Proteins co-immunoprecipitated with endogenous USP15 from mitomycin C-treated human Kasumi-1 leukemia cells

USP15 is a deubiquitinating enzyme that removes ubiquitin from target proteins and can protect them from proteasomal degradation. It is needed to maintain blood stem cells and genome stability. Endogenous USP15 was pulled down with an antibody from Kasumi-1 acute myeloid leukemia cells and compared with a non-specific IgG pull-down. The cells were briefly exposed to mitomycin C, a DNA-crosslinking agent that causes replication stress.

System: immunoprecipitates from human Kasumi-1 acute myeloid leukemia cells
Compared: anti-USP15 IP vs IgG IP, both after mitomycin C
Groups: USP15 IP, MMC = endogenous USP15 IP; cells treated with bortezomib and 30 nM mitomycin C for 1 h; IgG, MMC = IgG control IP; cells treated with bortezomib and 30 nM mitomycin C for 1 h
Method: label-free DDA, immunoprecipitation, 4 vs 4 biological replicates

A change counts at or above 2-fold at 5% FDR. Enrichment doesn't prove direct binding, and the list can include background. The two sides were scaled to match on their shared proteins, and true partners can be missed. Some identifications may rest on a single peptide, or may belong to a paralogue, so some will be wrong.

Of 459 proteins tested, 38 were enriched.

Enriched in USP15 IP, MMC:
gene_name	protein_id	protein	fold_change	consistent_replicates
USP15	Q9Y4E8	Ubiquitin carboxyl-terminal hydrolase 15	1100x	4/4
GLUL	P15104	Glutamine synthetase	580x	4/4
ALDH18A1	P54886	Delta-1-pyrroline-5-carboxylate synthase	78x	4/4
PDHX	O00330	Pyruvate dehydrogenase protein X component, mitochondrial	47x	4/4
KIF15	Q9NS87	Kinesin-like protein KIF15	46x	4/4
HNRNPUL2	Q1KMD3	Heterogeneous nuclear ribonucleoprotein U-like protein 2	44x	4/4
TAF15	Q92804	TATA-binding protein-associated factor 2N	40x	4/4
BAG2	O95816	BAG family molecular chaperone regulator 2	38x	4/4
FUS	P35637	RNA-binding protein FUS	30x	4/4
CCAR2	Q8N163	Cell cycle and apoptosis regulator protein 2	26x	4/4
RBM12B	Q8IXT5	RNA-binding protein 12B	21x	4/4
RBMX	P38159	RNA-binding motif protein, X chromosome	21x	4/4
DLAT	P10515	Dihydrolipoyllysine-residue acetyltransferase component of pyruvate dehydrogenase complex, mitochondrial	14x	4/4
HNRNPH3	P31942	Heterogeneous nuclear ribonucleoprotein H3	8.7x	4/4
RPL36	Q9Y3U8	Large ribosomal subunit protein eL36	8.5x	4/4
RPL15	P61313	Large ribosomal subunit protein eL15	6x	4/4
RPL7	P18124	Large ribosomal subunit protein uL30	5.6x	4/4
SRSF9	Q13242	Serine/arginine-rich splicing factor 9	5.2x	4/4
RPL7A	P62424	Large ribosomal subunit protein eL8	5.1x	4/4
RPL18	J3QQ67	Ribosomal protein L18	5x	4/4
RPL35A	P18077	Large ribosomal subunit protein eL33	4.8x	4/4
RPL10A	P62906	Large ribosomal subunit protein uL1	4.5x	4/4
HNRNPUL1	A0A0A0MRA5	Heterogeneous nuclear ribonucleoprotein U like 1	4.3x	4/4
RPL6	Q02878	Large ribosomal subunit protein eL6	4x	4/4
RPL19	J3QR09	Ribosomal protein L19	3.7x	4/4
RPL31	P62899	Large ribosomal subunit protein eL31	3.5x	4/4
RPL26	P61254	Large ribosomal subunit protein uL24	3.4x	4/4
ILF3	Q12906	Interleukin enhancer-binding factor 3	3.3x	4/4
A0A024R4M0	A0A024R4M0		3.3x	4/4
HNRNPAB	D6R9P3	Heterogeneous nuclear ribonucleoprotein A/B	2.6x	4/4

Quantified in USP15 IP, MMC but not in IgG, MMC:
gene_or_accession	accession	description	replicates_detected
A0A1W2PRV5	A0A1W2PRV5		4/4
USP4	Q13107	Ubiquitin carboxyl-terminal hydrolase 4	4/4
RBM7	G3V1T9	RNA binding motif protein 7	4/4
CTSG	P08311	Cathepsin G	4/4
DIS3	Q9Y2L1	Exosome complex exonuclease RRP44	4/4
U2SURP	O15042	U2 snRNP-associated SURP motif-containing protein	4/4
MRPS22	G5E9W7	Mitochondrial ribosomal protein S22	4/4
MRPS16	Q9Y3D3	Small ribosomal subunit protein bS16m	4/4

The RNA-binding FET-family proteins FUS and TAF15 come through strongly, along with the related deubiquitinase USP4, which fits a role for USP15 in the DNA damage response. Many large ribosomal subunit proteins and hnRNPs are also enriched; such proteins often co-purify nonspecifically with RNA-binding complexes in pull-downs. Cathepsin G is a myeloid granule protease and may be a sticky background protein, not a true partner.